# Rattus norvegicus Protein CUSTOS (C12h12orf43)

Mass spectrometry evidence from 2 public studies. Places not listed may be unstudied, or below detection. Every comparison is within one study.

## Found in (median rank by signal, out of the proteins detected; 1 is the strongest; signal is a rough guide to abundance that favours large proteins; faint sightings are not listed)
INS-1E cells — no. 2000 of 10000 (1 study)
cardiomyocytes — no. 2500 of 4000 (1 study)

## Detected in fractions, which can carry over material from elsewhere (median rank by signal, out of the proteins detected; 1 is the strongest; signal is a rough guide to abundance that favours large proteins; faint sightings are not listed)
INS-1E cells, cytoplasm — no. 1200 of 6800 (1 study)
INS-1E cells, membranes — no. 2800 of 9300 (1 study)

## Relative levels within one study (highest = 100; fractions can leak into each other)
fractions of INS-1E cells: cytoplasm 100, whole 42, membranes 24, nucleus 14

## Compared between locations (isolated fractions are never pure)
cytoplasm vs total lysate — Rattus norvegicus INS-1E cells — 1.7× higher (n=3)
membrane fraction vs total lysate — Rattus norvegicus INS-1E cells — 2.2× lower (n=3)
nucleus vs total lysate — Rattus norvegicus INS-1E cells — 3.2× lower (n=3)